## allE, (S)-ureidoglycine aminohydrolase in Escherichia coli

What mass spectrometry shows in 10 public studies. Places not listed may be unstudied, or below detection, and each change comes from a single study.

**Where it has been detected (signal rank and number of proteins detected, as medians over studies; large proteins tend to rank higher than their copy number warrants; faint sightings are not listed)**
biofilm: rank 1400 of 2400 (1 study)
cultured cells: rank 1500 of 2300 (7 studies, 1200 to 1800)

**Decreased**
nitroxoline-resistant mutant M1 vs wild type [Escherichia coli ATCC 25922 grown to early stationary phase in Mueller-Hinton broth]: 1.6× (n=4)
nitroxoline-resistant mutant M7 vs wild type [Escherichia coli ATCC 25922 grown to early stationary phase in Mueller-Hinton broth]: 2.1× (n=4)
nitroxoline-resistant mutant M10 vs wild type [Escherichia coli ATCC 25922 grown to early stationary phase in Mueller-Hinton broth]: 3.1× (n=4)
corramycin (0.125x MIC) vs DMSO [Escherichia coli ATCC 25922 cells grown in LB to early stationary phase]: 1.9× (n=4)